## Chlamydomonas reinhardtii CHLRE_01g007950v5 Cytochrome P450

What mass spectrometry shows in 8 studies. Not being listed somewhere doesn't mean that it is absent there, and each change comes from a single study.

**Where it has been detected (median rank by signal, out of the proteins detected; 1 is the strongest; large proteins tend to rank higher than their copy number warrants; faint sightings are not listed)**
  cultured cells — rank 1900 of 4500 (6 studies, 170 to 4700)

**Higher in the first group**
  high light for 24 h vs normal light — Chlamydomonas reinhardtii cells grown photoautotrophically in TP medium (strains CC-124, CC-125 and CC-4375 IFT46::YFP) — 3.7-fold (n=12)
  very low CO2 (24 h) vs high CO2, in wild type — Chlamydomonas reinhardtii CC-4349 cells grown photoautotrophically — 3-fold (n=6)
  very low CO2 (24 h) vs high CO2, in CP12 deletion mutant — Chlamydomonas reinhardtii CC-4349 cells grown photoautotrophically — 5.5-fold (n=6)